Protein abundance in mouse splenic cDC2 dendritic cells (rows 1–235 of 6597)

Type 2 conventional dendritic cells (cDC2) mainly present antigen to CD4 T cells. These cells were sorted by flow cytometry directly from the spleens of naive C57BL/6 mice as CD11c+ MHC-II-high, SIRPα+ and XCR1-negative cells lacking T- and B-cell markers. They were then lysed and measured by label-free data-independent mass spectrometry.

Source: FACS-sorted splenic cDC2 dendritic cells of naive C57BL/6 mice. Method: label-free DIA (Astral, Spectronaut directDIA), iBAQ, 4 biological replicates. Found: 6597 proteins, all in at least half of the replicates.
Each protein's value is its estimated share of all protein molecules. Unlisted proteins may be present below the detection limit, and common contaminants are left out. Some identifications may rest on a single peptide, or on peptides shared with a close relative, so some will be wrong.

  H4c1, Histone H4 [P62806]  11%
  H2bc7, Histone H2B type 1-F/J/L [P10853]  7.5%
  H1-3, Histone H1.3 [P43277]  3%
  H3c1, Histone H3.1 [P68433]  2.4%
  Actb, Actin, cytoplasmic 1 [P60710]  1.7%
  H1-5, Histone H1.5 [P43276]  1.1%
  Cfl1, Cofilin-1 [P18760]  0.92%
  H1-4, Histone H1.4 [P43274]  0.76%
  Rps27a, Ubiquitin-ribosomal protein eS31 fusion protein [P62983]  0.67%
  Lcp1, Plastin-2 [Q61233]  0.61%
  Pfn1, Profilin-1 [P62962]  0.52%
  Ptma, Prothymosin alpha [P26350]  0.51%
  Tuba1b, Tubulin alpha-1B chain [P05213]  0.47%
  H1-2, Histone H1.2 [P15864]  0.46%
  Eef1a1, Elongation factor 1-alpha 1 [P10126]  0.42%
  Coro1a, Coronin-1A [O89053]  0.42%
  Hmgb2, High mobility group protein B2 [P30681]  0.42%
  Gapdh, Glyceraldehyde-3-phosphate dehydrogenase [P16858]  0.4%
  Hmgb1, High mobility group protein B1 [P63158]  0.4%
  Cotl1, Coactosin-like protein [Q9CQI6]  0.4%
  Mdh2, Malate dehydrogenase, mitochondrial [P08249]  0.38%
  Arhgdia, Rho GDP-dissociation inhibitor 1 [Q99PT1]  0.37%
  Taldo1, Transaldolase [Q93092]  0.34%
  Ywhag, 14-3-3 protein gamma [P61982]  0.32%
  H1-1, Histone H1.1 [P43275]  0.31%
  Hnrnpa2b1, Heterogeneous nuclear ribonucleoproteins A2/B1 [O88569]  0.31%
  S100a4, Protein S100-A4 [P07091]  0.3%
  Rhoa, Transforming protein RhoA [Q9QUI0]  0.3%
  Macroh2a1, Core histone macro-H2A.1 [Q9QZQ8]  0.3%
  Ywhaz, 14-3-3 protein zeta/delta [P63101]  0.3%
  Eno1, Alpha-enolase [P17182]  0.28%
  Rps20, Small ribosomal subunit protein uS10 [P60867]  0.28%
  Rpl14, Large ribosomal subunit protein eL14 [Q9CR57]  0.26%
  Arpc4, Actin-related protein 2/3 complex subunit 4 [P59999]  0.25%
  Mdh1, Malate dehydrogenase, cytoplasmic [P14152]  0.24%
  Arhgdib, Rho GDP-dissociation inhibitor 2 [Q61599]  0.24%
  Hspa5, Endoplasmic reticulum chaperone BiP [P20029]  0.23%
  Tkt, Transketolase [P40142]  0.23%
  Hsp90ab1, Heat shock protein HSP 90-beta [P11499]  0.23%
  Rps25, Small ribosomal subunit protein eS25 [P62852]  0.22%
  Hnrnpa3, Heterogeneous nuclear ribonucleoprotein A3 [Q8BG05]  0.22%
  Vim, Vimentin [P20152]  0.22%
  Tubb4b, Tubulin beta-4B chain [P68372]  0.21%
  Atp5f1b, ATP synthase F(1) complex catalytic subunit beta, mitochondrial [P56480]  0.21%
  Actr2, Actin-related protein 2 [P61161]  0.21%
  Eif5a, Eukaryotic translation initiation factor 5A-1 [P63242]  0.21%
  Rpl35, Large ribosomal subunit protein uL29 [Q6ZWV7]  0.2%
  Slc25a5, ADP/ATP translocase 2 [P51881]  0.2%
  Hspa8, Heat shock cognate 71 kDa protein [P63017]  0.2%
  Rps8, Small ribosomal subunit protein eS8 [P62242]  0.2%
  Anp32a, Acidic leucine-rich nuclear phosphoprotein 32 family member A [O35381]  0.2%
  Rpl7, Large ribosomal subunit protein uL30 [P14148]  0.19%
  Sub1, Activated RNA polymerase II transcriptional coactivator p15 [P11031]  0.19%
  Rpl13, Large ribosomal subunit protein eL13 [P47963]  0.19%
  Pdia3, Protein disulfide-isomerase A3 [P27773]  0.18%
  Ppia, Peptidyl-prolyl cis-trans isomerase A [P17742]  0.18%
  Nme2, Nucleoside diphosphate kinase B [Q01768]  0.18%
  Psme1, Proteasome activator complex subunit 1 [P97371]  0.18%
  Hnrnpu, Heterogeneous nuclear ribonucleoprotein U [Q8VEK3]  0.18%
  Anxa6, Annexin A6 [P14824]  0.18%
  Rps13, Small ribosomal subunit protein uS15 [P62301]  0.18%
  Actr3, Actin-related protein 3 [Q99JY9]  0.18%
  Rpl30, Large ribosomal subunit protein eL30 [P62889]  0.18%
  Ldha, L-lactate dehydrogenase A chain [P06151]  0.17%
  Pkm, Pyruvate kinase PKM [P52480]  0.17%
  Rpl36, Large ribosomal subunit protein eL36 [P47964]  0.17%
  Rps3a, Small ribosomal subunit protein eS1 [P97351]  0.17%
  Rps6, Small ribosomal subunit protein eS6 [P62754]  0.17%
  Rpl18, Large ribosomal subunit protein eL18 [P35980]  0.17%
  Rpl22, Large ribosomal subunit protein eL22 [P67984]  0.16%
  Rps14, Small ribosomal subunit protein uS11 [P62264]  0.16%
  Atp5f1a, ATP synthase F(1) complex subunit alpha, mitochondrial [Q03265]  0.16%
  Ftl1, Ferritin light chain 1 [P29391]  0.16%
  Rpl23a, Large ribosomal subunit protein uL23 [P62751]  0.16%
  Ywhae, 14-3-3 protein epsilon [P62259]  0.16%
  Rps19, Small ribosomal subunit protein eS19 [Q9CZX8]  0.16%
  Rpl7a, Large ribosomal subunit protein eL8 [P12970]  0.16%
  Rpl4, Large ribosomal subunit protein uL4 [Q9D8E6]  0.16%
  Rpl6, Large ribosomal subunit protein eL6 [P47911]  0.15%
  Prdx1, Peroxiredoxin-1 [P35700]  0.15%
  Hspa2, Heat shock-related 70 kDa protein 2 [P17156]  0.15%
  Rpl27a, Large ribosomal subunit protein uL15 [P14115]  0.15%
  Ppib, Peptidyl-prolyl cis-trans isomerase B [P24369]  0.15%
  Rpl27, Large ribosomal subunit protein eL27 [P61358]  0.15%
  Rps9, Small ribosomal subunit protein uS4 [Q6ZWN5]  0.15%
  Hsp90b1, Endoplasmin [P08113]  0.15%
  Rpl10a, Large ribosomal subunit protein uL1 [P53026]  0.15%
  Samhd1, Deoxynucleoside triphosphate triphosphohydrolase SAMHD1 [Q60710]  0.14%
  Rps3, Small ribosomal subunit protein uS3 [P62908]  0.14%
  Eef2, Elongation factor 2 [P58252]  0.14%
  Rpsa, Small ribosomal subunit protein uS2 [P14206]  0.14%
  Cycs, Cytochrome c, somatic [P62897]  0.14%
  Rps4x, Small ribosomal subunit protein eS4 [P62702]  0.14%
  Rps16, Small ribosomal subunit protein uS9 [P14131]  0.14%
  Rps18, Small ribosomal subunit protein uS13 [P62270]  0.14%
  Lmnb1, Lamin-B1 [P14733]  0.14%
  Clic1, Chloride intracellular channel protein 1 [Q9Z1Q5]  0.14%
  H1-0, Histone H1.0 [P10922]  0.14%
  Rpl31, Large ribosomal subunit protein eL31 [P62900]  0.14%
  Lsp1, Lymphocyte-specific protein 1 [P19973]  0.13%
  Snrpd3, Small nuclear ribonucleoprotein Sm D3 [P62320]  0.13%
  Hnrnpk, Heterogeneous nuclear ribonucleoprotein K [P61979]  0.13%
  Myh9, Myosin-9 [Q8VDD5]  0.13%
  Anxa5, Annexin A5 [P48036]  0.13%
  Rap1a, Ras-related protein Rap-1A [P62835]  0.13%
  Calr, Calreticulin [P14211]  0.13%
  Msn, Moesin [P26041]  0.13%
  Rpl38, Large ribosomal subunit protein eL38 [Q9JJI8]  0.13%
  Gdi2, Rab GDP dissociation inhibitor beta [Q61598]  0.13%
  Rac1, Ras-related C3 botulinum toxin substrate 1 [P63001]  0.13%
  Set, Protein SET [Q9EQU5]  0.13%
  Ran, GTP-binding nuclear protein Ran [P62827]  0.13%
  Rpl12, Large ribosomal subunit protein uL11 [P35979]  0.13%
  Hmgn2, Non-histone chromosomal protein HMG-17 [P09602]  0.12%
  Rps17, Small ribosomal subunit protein eS17 [P63276]  0.12%
  Rpl26, Large ribosomal subunit protein uL24 [P61255]  0.12%
  Fth1, Ferritin heavy chain [P09528]  0.12%
  Rplp0, Large ribosomal subunit protein uL10 [P14869]  0.12%
  Tma7, Translation machinery-associated protein 7 [Q8K003]  0.12%
  Gsn, Gelsolin [P13020]  0.12%
  Arpc1b, Actin-related protein 2/3 complex subunit 1B [Q9WV32]  0.11%
  S100a9, Protein S100-A9 [P31725]  0.11%
  Rps15a, Small ribosomal subunit protein uS8 [P62245]  0.11%
  Pgk1, Phosphoglycerate kinase 1 [P09411]  0.11%
  Npm1, Nucleophosmin [Q61937]  0.11%
  Rpl35a, Large ribosomal subunit protein eL33 [O55142]  0.11%
  Cap1, Adenylyl cyclase-associated protein 1 [P40124]  0.11%
  Capzb, F-actin-capping protein subunit beta [P47757]  0.11%
  Myl12b, Myosin regulatory light chain 12B [Q3THE2]  0.11%
  Arpc2, Actin-related protein 2/3 complex subunit 2 [Q9CVB6]  0.11%
  Rps26, Small ribosomal subunit protein eS26 [P62855]  0.11%
  Rps7, Small ribosomal subunit protein eS7 [P62082]  0.11%
  Ncl, Nucleolin [P09405]  0.11%
  Hnrnpa1, Heterogeneous nuclear ribonucleoprotein A1 [P49312]  0.1%
  Rdx, Radixin [P26043]  0.1%
  Hspd1, 60 kDa heat shock protein, mitochondrial [P63038]  0.1%
  Rps10, Small ribosomal subunit protein eS10 [P63325]  0.1%
  Hnrnpf, Heterogeneous nuclear ribonucleoprotein F [Q9Z2X1]  0.1%
  Rps5, Small ribosomal subunit protein uS7 [P97461]  0.1%
  Tmpo, Lamina-associated polypeptide 2, isoforms beta/delta/epsilon/gamma [Q61029]  0.1%
  Rps27l, Small ribosomal subunit protein eS27-like [Q6ZWY3]  0.1%
  Cbx3, Chromobox protein homolog 3 [P23198]  0.099%
  Capza1, F-actin-capping protein subunit alpha-1 [P47753]  0.099%
  Tardbp, TAR DNA-binding protein 43 [Q921F2]  0.098%
  Aldoa, Fructose-bisphosphate aldolase A [P05064]  0.097%
  Amy2a5, Pancreatic alpha-amylase 2a5 [P00688]  0.097%
  Ckb, Creatine kinase B-type [Q04447]  0.097%
  Rps11, Small ribosomal subunit protein uS17 [P62281]  0.095%
  Anxa2, Annexin A2 [P07356]  0.094%
  Snrpd2, Small nuclear ribonucleoprotein Sm D2 [P62317]  0.093%
  Tpm3, Tropomyosin alpha-3 chain [P21107]  0.093%
  Psme2, Proteasome activator complex subunit 2 [P97372]  0.093%
  Rpl39, Large ribosomal subunit protein eL39 [P62892]  0.092%
  Rpl8, Large ribosomal subunit protein uL2 [P62918]  0.092%
  Atp5mf, ATP synthase F(0) complex subunit f, mitochondrial [P56135]  0.092%
  Cdc42, Cell division control protein 42 homolog [P60766]  0.092%
  Alb, Albumin [P07724]  0.091%
  Hcls1, Hematopoietic lineage cell-specific protein [P49710]  0.09%
  Lasp1, LIM and SH3 domain protein 1 [Q61792]  0.089%
  Pcbp1, Poly(rC)-binding protein 1 [P60335]  0.089%
  Rpl34, Large ribosomal subunit protein eL34 [Q9D1R9]  0.089%
  P4hb, Protein disulfide-isomerase [P09103]  0.088%
  Plac8, Placenta-specific gene 8 protein [Q9JI48]  0.088%
  Rpl13a, Large ribosomal subunit protein uL13 [P19253]  0.087%
  Akr1b1, Aldo-keto reductase family 1 member B1 [P45376]  0.087%
  Cd74, H-2 class II histocompatibility antigen gamma chain [P04441]  0.087%
  Rpl23, Large ribosomal subunit protein uL14 [P62830]  0.086%
  Gpx1, Glutathione peroxidase 1 [P11352]  0.086%
  Rpl5, Large ribosomal subunit protein uL18 [P47962]  0.086%
  Cs, Citrate synthase, mitochondrial [Q9CZU6]  0.086%
  Rab8a, Ras-related protein Rab-8A [P55258]  0.085%
  Wdr1, WD repeat-containing protein 1 [O88342]  0.085%
  Arpc5, Actin-related protein 2/3 complex subunit 5 [Q9CPW4]  0.085%
  Rack1, Small ribosomal subunit protein RACK1 [P68040]  0.085%
  Srsf2, Serine/arginine-rich splicing factor 2 [Q62093]  0.084%
  Vcp, Transitional endoplasmic reticulum ATPase [Q01853]  0.083%
  Psma1, Proteasome subunit alpha type-1 [Q9R1P4]  0.083%
  Ube2l3, Ubiquitin-conjugating enzyme E2 L3 [P68037]  0.083%
  Efhd2, EF-hand domain-containing protein D2 [Q9D8Y0]  0.083%
  Ighm, Immunoglobulin heavy constant mu [P01872]  0.082%
  Nono, Non-POU domain-containing octamer-binding protein [Q99K48]  0.081%
  Pcbp2, Poly(rC)-binding protein 2 [Q61990]  0.08%
  Ywhaq, 14-3-3 protein theta [P68254]  0.08%
  Hnrnpc, Heterogeneous nuclear ribonucleoproteins C1/C2 [Q9Z204]  0.08%
  Rpl15, Large ribosomal subunit protein eL15 [Q9CZM2]  0.079%
  Psma7, Proteasome subunit alpha type-7 [Q9Z2U0]  0.079%
  Ptms, Parathymosin [Q9D0J8]  0.079%
  Rps2, Small ribosomal subunit protein uS5 [P25444]  0.078%
  Srsf1, Serine/arginine-rich splicing factor 1 [Q6PDM2]  0.078%
  Rpl11, Large ribosomal subunit protein uL5 [Q9CXW4]  0.078%
  Hsp90aa1, Heat shock protein HSP 90-alpha [P07901]  0.078%
  Got2, Aspartate aminotransferase, mitochondrial [P05202]  0.077%
  Sh3bgrl3, SH3 domain-binding glutamic acid-rich-like protein 3 [Q91VW3]  0.077%
  Etfa, Electron transfer flavoprotein subunit alpha, mitochondrial [Q99LC5]  0.076%
  Sfpq, Splicing factor, proline- and glutamine-rich [Q8VIJ6]  0.076%
  Capza2, F-actin-capping protein subunit alpha-2 [P47754]  0.076%
  Serbp1, SERPINE1 mRNA-binding protein 1 [Q9CY58]  0.075%
  Rpl10, Large ribosomal subunit protein uL16 [Q6ZWV3]  0.075%
  Hnrnpl, Heterogeneous nuclear ribonucleoprotein L [Q8R081]  0.074%
  Aldh2, Aldehyde dehydrogenase, mitochondrial [P47738]  0.074%
  Actn1, Alpha-actinin-1 [Q7TPR4]  0.073%
  Hnrnpab, Heterogeneous nuclear ribonucleoprotein A/B [Q99020]  0.073%
  Ddx17, Probable ATP-dependent RNA helicase DDX17 [Q501J6]  0.073%
  Rab7a, Ras-related protein Rab-7a [P51150]  0.073%
  Glud1, Glutamate dehydrogenase 1, mitochondrial [P26443]  0.072%
  Hdgf, Hepatoma-derived growth factor [P51859]  0.072%
  Rpl19, Large ribosomal subunit protein eL19 [P84099]  0.071%
  Ptbp1, Polypyrimidine tract-binding protein 1 [P17225]  0.071%
  Rpl29, Large ribosomal subunit protein eL29 [P47915]  0.071%
  Ddx39a, ATP-dependent RNA helicase DDX39A [Q8VDW0]  0.07%
  Rpl17, Large ribosomal subunit protein uL22 [Q9CPR4]  0.07%
  Tgm2, Protein-glutamine gamma-glutamyltransferase 2 [P21981]  0.07%
  Etfb, Electron transfer flavoprotein subunit beta [Q9DCW4]  0.07%
  Sarnp, SAP domain-containing ribonucleoprotein [Q9D1J3]  0.07%
  Pgam1, Phosphoglycerate mutase 1 [Q9DBJ1]  0.07%
  Pdia6, Protein disulfide-isomerase A6 [Q922R8]  0.069%
  Hbb-b1, Hemoglobin subunit beta-1 [P02088]  0.069%
  Prdx2, Peroxiredoxin-2 [Q61171]  0.068%
  H2-Ab1, H-2 class II histocompatibility antigen, A beta chain [P14483]  0.068%
  Rpl3, Large ribosomal subunit protein uL3 [P27659]  0.067%
  Hmga1, High mobility group protein HMG-I/HMG-Y [P17095]  0.067%
  Gnai2, Guanine nucleotide-binding protein G(i) subunit alpha-2 [P08752]  0.067%
  Hprt1, Hypoxanthine-guanine phosphoribosyltransferase [P00493]  0.067%
  Anxa1, Annexin A1 [P10107]  0.067%
  Actg1, Actin, cytoplasmic 2 [P63260]  0.067%
  Stmn1, Stathmin [P54227]  0.067%
  Pdia4, Protein disulfide-isomerase A4 [P08003]  0.066%
  Serpinb1a, Leukocyte elastase inhibitor A [Q9D154]  0.066%
  Rpl9, Large ribosomal subunit protein uL6 [P51410]  0.065%
  Ctsb, Cathepsin B [P10605]  0.065%
  Chil3, Chitinase-like protein 3 [O35744]  0.065%
  Rps15, Small ribosomal subunit protein uS19 [P62843]  0.065%
  Rpl21, Large ribosomal subunit protein eL21 [O09167]  0.064%
  Tubb5, Tubulin beta-5 chain [P99024]  0.064%
  Cct3, T-complex protein 1 subunit gamma [P80318]  0.064%

Histones and actin-cytoskeleton proteins lead the list. Metabolic enzymes such as GAPDH, alpha-enolase and both the mitochondrial and cytoplasmic malate dehydrogenases also rank highly, as do S100-A4 and vimentin.